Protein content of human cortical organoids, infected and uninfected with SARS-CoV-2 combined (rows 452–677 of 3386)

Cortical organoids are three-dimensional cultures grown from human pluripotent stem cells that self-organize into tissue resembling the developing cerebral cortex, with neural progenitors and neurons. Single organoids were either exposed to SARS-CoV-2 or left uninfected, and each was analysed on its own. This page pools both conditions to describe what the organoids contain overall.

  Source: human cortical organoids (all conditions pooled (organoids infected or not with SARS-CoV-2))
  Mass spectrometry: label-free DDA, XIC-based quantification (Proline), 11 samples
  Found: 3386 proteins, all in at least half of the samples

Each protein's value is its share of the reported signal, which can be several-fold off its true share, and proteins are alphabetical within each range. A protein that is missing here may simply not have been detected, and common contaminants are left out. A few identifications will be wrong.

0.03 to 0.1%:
  AASDHPPT
  ABCD3
  ABCE1
  ACAA2
  ACAT1
  ACTG1
  ACTR1A
  ADAR
  AHSA1
  AIFM1
  AK1
  AKR7A2
  ALDH18A1
  ALDH5A1
  ALDH6A1
  AP1B1
  AP1M1
  APEH
  ARCN1
  ARF4
  ARHGDIA
  ARL3
  ARPC4
  ASMTL
  ATAT1
  ATP1A1
  ATP1B1
  ATP5PO
  ATP6V0A1
  ATP6V1B2
  ATP6V1H
  BSG
  BUB3
  BZW1
  CACYBP
  CAD
  CAPN1
  CAPZA2
  CARS1
  CCAR2
  CKAP5
  CNN3
  CNP
  COPS2
  COPS4
  CORO1A
  CSNK2A1
  CTBP1
  CTNNA1
  CTNND1
  CTPS2
  DCTN1
  DCXR
  DDAH1
  DEK
  DLAT
  DNAJA2
  DSTN
  DYNC1I2
  ECH1
  ECHS1
  EIF3A
  EIF3CL
  EIF3E
  EIF3F
  ERLIN2
  ERO1A
  ERP29
  ERP44
  FARSA
  FBL
  FLOT1
  FUS
  G6PD
  GCN1
  GFPT1
  GOT1
  GPM6A
  GPS1
  GSR
  GSS
  GSTM3
  GTF2I
  H1-2
  HNRNPAB
  HNRNPDL
  HNRNPF
  HSD17B10
  HSD17B12
  HSDL1
  HSPA4L
  HSPE1
  IARS1
  IARS2
  IPO7
  IRGQ
  KIF5C
  LAP3
  LETM1
  LMAN2
  LONP1
  LSS
  LTA4H
  MAP1LC3B2
  MAP4
  MAPRE1
  MARS1
  MCM3
  MCM4
  ME2
  MOGS
  MSH2
  MYH9
  NAA15
  NCBP1
  NIPSNAP1
  NOP58
  NT5C2
  NT5DC2
  NUDT21
  NUMA1
  NUP93
  OGA
  OPA1
  OTUB1
  OXCT1
  PAK2
  PBDC1
  PGM2L1
  PLEC
  PLIN3
  POR
  PPP1R7
  PRDX5
  PREP
  PRKAR2A
  PRKAR2B
  PRMT1
  PSMA3
  PSMA4
  PSMB1
  PSMB2
  PSMB4
  PSMB5
  PSMB7
  PSMD14
  PSMD4
  PTPA
  PTPN11
  RAB10
  RAP1GDS1
  RBBP4
  RCC2
  RNH1
  RPL10
  RPL11
  RPL14
  RPL18A
  RPL8
  RPS11
  RPS13
  RPS16
  RPS5
  SAE1
  SCARB2
  SDHA
  SEC23A
  SEC24C
  SEPTIN11
  SF3A1
  SF3A3
  SHTN1
  SLC25A13
  SRP68
  SRP72
  SRSF3
  SRSF9
  STRAP
  STT3A
  SUPT16H
  TFG
  TFRC
  TMEM43
  TOP1
  TRA2B
  TRAP1
  TSN
  TTLL12
  TUBB4A
  TXNL1
  U2AF1L5
  UGGT1
  UGP2
  USO1
  USP11
  USP14
  WARS1
  XPNPEP1
  XPO7
  XPOT
  YWHAH
  ZNF512

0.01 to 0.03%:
  ADD2
  CXADR
  DBNL
  DNAJA1
  DYNC1LI2
  FLNC
  GNAI3
  LRRC40
  MTCH2
  NDUFA9
  NSFL1C
  PAFAH1B2
  PCNA
  PDXK
  PLAA
  PSMA2
  SLC25A5
  SMU1
  TAGLN3
  TUBAL3
  UBA6
  UBLCP1
  USP7
  VARS1